PRKG2 – cGMP-dependent protein kinase 2 in Homo sapiens [Q13237]

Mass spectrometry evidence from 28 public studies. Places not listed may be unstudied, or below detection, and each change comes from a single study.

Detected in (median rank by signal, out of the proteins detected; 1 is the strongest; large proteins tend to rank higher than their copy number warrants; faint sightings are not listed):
• CD34+ hematopoietic stem/progenitor cells: no. 1600 of 7000 (1 study)
• adipose tissue mast cells: no. 1100 of 3000 (1 study)
• skin mast cells: no. 1100 of 2900 (1 study)
• hCMEC/D3 cells: no. 1600 of 3200 (1 study)
• Tig120 fibroblasts: no. 1700 of 3500 (1 study)
• D283 Med cells: no. 2800 of 9600 (1 study)
• mobilized peripheral blood CD34+ cells: no. 3300 of 8300 (1 study)
• prefrontal cortex: no. 3700 of 8500 (1 study)
• pheochromocytoma cells: no. 2500 of 3600 (1 study)
• dermal fibroblasts: no. 3300 of 5700 (2 studies, 3200 to 3500)
• sperm: no. 4100 of 6800 (2 studies, 3500 to 4800)
• jejunal enterocytes: no. 4100 of 6200 (1 study)
• jejunal mucosa: no. 4300 of 6400 (1 study)
• COR-L24 cells: no. 5200 of 8500 (1 study)
• lymphoma cell lines: no. 5700 of 9100 (1 study)

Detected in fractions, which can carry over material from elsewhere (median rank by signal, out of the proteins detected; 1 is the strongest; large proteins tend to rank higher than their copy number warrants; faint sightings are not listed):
• metastatic melanoma tissue, extracellular vesicles: no. 460 of 6000 (1 study)
• amniotic fluid, extracellular vesicles: no. 510 of 4100 (2 studies, 380 to 630)
• seminal plasma, extracellular vesicles: no. 400 of 2200 (1 study)

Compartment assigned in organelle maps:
• plasma membrane: iNeurons

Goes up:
• day 7 of neuronal induction vs undifferentiated iPSCs [human iPSC-derived cells carrying doxycycline-inducible NGN2, cultured feeder-free]: quantified only in Day 7 neurons (n=3)
• day 14 of neuronal induction vs undifferentiated iPSCs [human iPSC-derived cells carrying doxycycline-inducible NGN2, cultured feeder-free]: quantified only in Day 14 neurons (n=3)
• day 7 of neuronal differentiation vs undifferentiated iPSCs [human KOLF2.1J iPSCs differentiated into neurons in culture]: 440x (n=5)
• day 10 of neuronal differentiation vs undifferentiated iPSCs [human KOLF2.1J iPSCs differentiated into neurons in culture]: 560x (n=5)
• day 14 of neuronal differentiation vs undifferentiated iPSCs [human KOLF2.1J iPSCs differentiated into neurons in culture]: 530x (n=5)
• day 21 of neuronal differentiation vs undifferentiated iPSCs [human KOLF2.1J iPSCs differentiated into neurons in culture]: 380x (n=5)
• day 28 of neuronal differentiation vs undifferentiated iPSCs [human KOLF2.1J iPSCs differentiated into neurons in culture]: 280x (n=5)
• day 5 vs day 3 of doxycycline-induced NGN3 differentiation [human NGN3-inducible iPSC-derived neurons (NGN3m line) differentiated in culture]: quantified only in Day 5 (n=3)
• day 15 of differentiation vs day 0, wild type [human LUHMES cells differentiated towards neurons in culture]: quantified only in WT day 15 (n=3)
• early-onset Alzheimer's disease vs age-matched cognitively unimpaired younger controls [post-mortem middle temporal lobe grey matter from human donors]: 1.5x (n=11)

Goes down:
• term vs second trimester gestation [extracellular vesicles isolated from human amniotic fluid]: 7.5x (n=6)
• MARCHF6 knockout vs non-targeting control [human HEK293T cells]: 1.4x (n=3)
• iPSC 201B7 vs parental dermal fibroblasts [human induced pluripotent stem cells 201B7 vs human dermal fibroblasts HDF1388 in culture]: quantified only in Fibroblasts (n=3)

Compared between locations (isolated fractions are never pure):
• nuclear vs cytoplasmic fraction, mock-infected [Homo sapiens foreskin fibroblasts]: quantified only in Nucleus mock (n=3)